# N-Acetylmannosamine

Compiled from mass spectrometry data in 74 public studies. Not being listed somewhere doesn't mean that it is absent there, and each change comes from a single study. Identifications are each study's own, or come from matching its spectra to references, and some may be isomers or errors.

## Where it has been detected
liver (Mus musculus)	9 studies
blood serum (Mus musculus)	6 studies
blood serum (Homo sapiens)	4 studies
urine (Homo sapiens)	4 studies
cerebrospinal fluid (Homo sapiens)	2 studies
blood plasma (Homo sapiens)	2 studies
breast milk (Homo sapiens)	2 studies
kidney (Mus musculus)	2 studies
hippocampus (Rattus norvegicus)	2 studies
cultured cells (Acinetobacter johnsonii)	1 study
cultured cells (Acinetobacter radioresistens)	1 study
whole animal (Aphaenogaster picea)	1 study
leaf (Arabidopsis thaliana)	1 study
seedling shoots (Arabidopsis thaliana)	1 study
root (Arabidopsis thaliana)	1 study
cultured cells (Auxenochlorella protothecoides)	1 study
blood plasma (Bos taurus)	1 study
uterine fluid (Bos taurus)	1 study
L1 larva (Caenorhabditis elegans)	1 study
blood serum (Canis lupus familiaris)	1 study
milk (Capra hircus)	1 study
whole body (Drosophila melanogaster)	1 study
head (Drosophila melanogaster)	1 study
fruit (Eriobotrya japonica)	1 study
cultured cells (Escherichia coli)	1 study
feces (Felis catus)	1 study
fruit (Fragaria x ananassa)	1 study
MDA-MB-468 cells (Homo sapiens)	1 study
sputum (Homo sapiens)	1 study
pluripotent stem cells (Homo sapiens)	1 study
induced neurons (Homo sapiens)	1 study
liver (Homo sapiens)	1 study
feces (Homo sapiens with microbial community)	1 study
jejunum lumen (Homo sapiens)	1 study
feces (Homo sapiens)	1 study
intestinal lumen (Homo sapiens)	1 study
stool (Homo sapiens)	1 study
cerebellum (Homo sapiens)	1 study
inferior temporal gyrus (Homo sapiens)	1 study
multiple myeloma cells (Homo sapiens)	1 study
red blood cells (Homo sapiens)	1 study
glioblastoma cells (Homo sapiens)	1 study
T cells (Homo sapiens)	1 study
HEK293 cells (Homo sapiens)	1 study
iPSC-derived forebrain neurons (Homo sapiens)	1 study
leaf (Lactuca sativa)	1 study
fruit (Malus domestica)	1 study
blood plasma (Mirounga angustirostris)	1 study
lung (Mus musculus)	1 study
induced pluripotent stem cells (Mus musculus)	1 study
embryonic stem cells (Mus musculus)	1 study
blood serum (Mus musculus with Pseudomonas aeruginosa)	1 study
kidney cortex (Mus musculus)	1 study
bone marrow-derived macrophages (Mus musculus)	1 study
cecal contents (Mus musculus with Clostridium sporogenes)	1 study
feces (Mus musculus with Clostridium sporogenes)	1 study
urine (Mus musculus)	1 study
cecal contents (Mus musculus with Bacteroides thetaiotaomicron with Clostridium sporogenes with Escherichia coli)	1 study
cecal contents (Mus musculus with Bacteroides thetaiotaomicron with Clostridium sporogenes with Escherichia coli with Clostridioides difficile)	1 study
cecal contents (Mus musculus)	1 study
cecal contents (Mus musculus with Eggerthella lenta)	1 study
large intestine contents (Mus musculus)	1 study
large intestine contents (Mus musculus with Eggerthella lenta)	1 study
small intestine contents (Mus musculus)	1 study
small intestine contents (Mus musculus with Eggerthella lenta)	1 study
heart (Mus musculus)	1 study
microglia (Mus musculus)	1 study
spleen (Mus musculus)	1 study
white adipose tissue (Mus musculus)	1 study
lung tumor-derived cell lines (Mus musculus)	1 study
T cells (Mus musculus)	1 study
leaf (Ocimum basilicum)	1 study
whole plant (Oryza sativa)	1 study
hypothalamus (Rattus norvegicus)	1 study
esophageal epithelium (Rattus norvegicus)	1 study
cerebral cortex (Rattus norvegicus)	1 study
fruit (Solanum lycopersicum)	1 study
wine (Vitis vinifera)	1 study
stromatolite mat (microbial community)	1 study
feces (microbial community with Canis lupus familiaris)	1 study
surface seawater (microbial community)	1 study
deep chlorophyll maximum (microbial community)	1 study

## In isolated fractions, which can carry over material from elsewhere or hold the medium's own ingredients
cultured cells, culture medium (Acinetobacter johnsonii)	1 study
cultured cells, culture medium (Acinetobacter radioresistens)	1 study
cultured cells, culture medium (Eggerthella lenta)	1 study
breast milk, fat fraction (Homo sapiens)	1 study
breast milk, skim fraction (Homo sapiens)	1 study

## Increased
serum of pet dogs | diabetic vs healthy, both fasted | 1.6× (n=9)

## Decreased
serum of patients tested for SARS-CoV-2 | moderate COVID-19 vs SARS-CoV-2 negative | 1.9× (n=15)
cecal contents of gnotobiotic Swiss Webster mice colonized with B. thetaiotaomicron, C. sporogenes and E. coli | toxin-deficient C. difficile R20291 infection vs uninfected | 2.3× (n=4)

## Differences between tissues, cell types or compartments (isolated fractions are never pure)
Mus musculus | cerebellum vs cerebral cortex, both 16 weeks old | 1.7× lower (n=16)